**CBF2, Centromere DNA-binding protein complex CBF3 subunit A, Saccharomyces cerevisiae**

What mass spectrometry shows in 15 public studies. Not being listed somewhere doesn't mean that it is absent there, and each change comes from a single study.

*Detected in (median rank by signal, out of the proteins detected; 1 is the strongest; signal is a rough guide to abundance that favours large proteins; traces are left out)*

cultured cells: #2400 of 3800 (9 studies, middle half 1900 to 2500)

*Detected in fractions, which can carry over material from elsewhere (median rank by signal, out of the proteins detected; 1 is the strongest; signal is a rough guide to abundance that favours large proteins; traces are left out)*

cultured cells, chromatin: #540 of 4300 (2 studies, 400 to 680)

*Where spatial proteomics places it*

nucleus: yeast cells

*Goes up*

whole cells of Saccharomyces cerevisiae strain BY4741 | oleate vs glucose as carbon source | 2.3× (n=4)

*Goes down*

chromatin fraction of alpha-factor G1-arrested Saccharomyces cerevisiae cells | Zeocin vs untreated, in wild-type cells | 2× (n=3)

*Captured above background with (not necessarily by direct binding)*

anti-FLAG pull-downs of Sgo1-6His-3FLAG from benomyl-arrested Saccharomyces cerevisiae cells vs anti-FLAG pull-downs of untagged Sgo1 from benomyl-arrested Saccharomyces cerevisiae cells | Sgo1-FLAG pull-down vs untagged control | 2.8× (n=5)

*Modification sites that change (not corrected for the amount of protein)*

S559 phosphorylation (P32504): Saccharomyces cerevisiae cells grown in synthetic dextrose complete medium | rapamycin for 1 h vs untreated, in npr1 deletion cells | 1.7× higher (n=3)
S559 phosphorylation (P32504): Saccharomyces cerevisiae wild-type cells grown in synthetic dextrose complete medium | nitrogen starvation vs exponential growth, wild type | 1.9× higher (n=6)